Title: Protein disulfide-isomerase (GLYMA_12G172800), Glycine max

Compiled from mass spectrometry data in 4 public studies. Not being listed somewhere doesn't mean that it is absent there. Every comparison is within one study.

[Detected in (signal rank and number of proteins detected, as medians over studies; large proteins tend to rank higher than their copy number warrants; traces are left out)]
* radicle [no. 650 of 3100 (1 study)]
* root [no. 1200 of 5500 (1 study)]
* leaf [no. 1500 of 4500 (2 studies, 710 to 2300)]